== Partners of a dsRNA-binding-deficient ADAR1 p110 mutant in interferon-treated human Flp-In T-REx 293 cells ==

ADAR1 binds double-stranded RNA through three dsRNA-binding domains. The EAA mutant has substitutions in these domains that abolish RNA binding. The Strep II-tagged p110 EAA mutant was expressed in human Flp-In T-REx 293 cells, which were treated with interferon, then pulled down and compared with Strep-tagged GFP from interferon-treated cells.

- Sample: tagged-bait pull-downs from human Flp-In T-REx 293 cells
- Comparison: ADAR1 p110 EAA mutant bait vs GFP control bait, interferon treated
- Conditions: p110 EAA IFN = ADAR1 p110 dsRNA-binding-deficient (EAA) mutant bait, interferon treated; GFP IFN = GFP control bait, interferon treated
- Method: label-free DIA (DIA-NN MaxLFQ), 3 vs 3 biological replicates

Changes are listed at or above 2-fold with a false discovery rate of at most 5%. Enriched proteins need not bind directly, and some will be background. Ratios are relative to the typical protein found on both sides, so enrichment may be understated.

Of 1963 proteins compared, 28 were enriched.

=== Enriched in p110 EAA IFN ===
Double-stranded RNA-specific adenosine deaminase (ADAR): 110×, 3/3 agree, q=7e-05; Ribosomal protein eL22-like (RPL22L1): 57×, 3/3 agree, q=0.0004; Multifunctional protein CAD (CAD): 14×, 3/3 agree, q=8e-05; BAG family molecular chaperone regulator 2 (BAG2): 5.2×, 3/3 agree, q=0.04; Structural maintenance of chromosomes protein 1A (SMC1A): 3.9×, 3/3 agree, q=0.04; Structural maintenance of chromosomes protein 3 (SMC3): 3.8×, 3/3 agree, q=0.04; Monocarboxylate transporter 1 (SLC16A1): 3.7×, 3/3 agree, q=0.03; Protein spinster homolog 1 (SPNS1): 3.5×, 3/3 agree, q=0.05; Galectin-3-binding protein (LGALS3BP): 3.1×, 3/3 agree, q=0.04.

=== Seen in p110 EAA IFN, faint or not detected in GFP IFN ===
Stearoyl-CoA desaturase 5 (SCD5): 3/3 replicates; Antigen peptide transporter 2 (TAP2): 3/3 replicates; U2 small nuclear ribonucleoprotein B'' (SNRPB2): 3/3 replicates; Mitochondrial glutamate carrier 2 (SLC25A18/SLC25A22): 3/3 replicates; tRNA N6-adenosine threonylcarbamoyltransferase (OSGEP): 3/3 replicates; WD repeat-containing protein 36 (WDR36): 3/3 replicates; Polyisoprenoid diphosphate/phosphate phosphohydrolase PLPP6 (PLPP6): 3/3 replicates; Partner of Y14 and mago (PYM1): 3/3 replicates; Excitatory amino acid transporter 1 (SLC1A3): 3/3 replicates; General transcription and DNA repair factor IIH helicase subunit XPD (ERCC2): 3/3 replicates; Disintegrin and metalloproteinase domain-containing protein 9 (ADAM9): 3/3 replicates; Acyl-CoA 6-desaturase (FADS2): 3/3 replicates; ATP-dependent DNA/RNA helicase DHX36 (DHX36): 3/3 replicates; Adenylyltransferase and sulfurtransferase MOCS3 (MOCS3): 3/3 replicates; tRNA-uridine aminocarboxypropyltransferase 2 (DTWD2): 3/3 replicates; U4/U6 small nuclear ribonucleoprotein Prp31 (PRPF31): 3/3 replicates; Lysophospholipid acyltransferase 5 (LPCAT3): 3/3 replicates; Elongator complex protein 3 (ELP3): 3/3 replicates; Oligosaccharyltransferase complex subunit OSTC (OSTC): 3/3 replicates.

A small set of proteins is enriched. Apart from the bait, the strongest are RPL22L1, CAD, BAG2 and the cohesin subunits SMC1A and SMC3. The interferon-inducible peptide transporter TAP2 was detected with the mutant bait but not with the GFP control.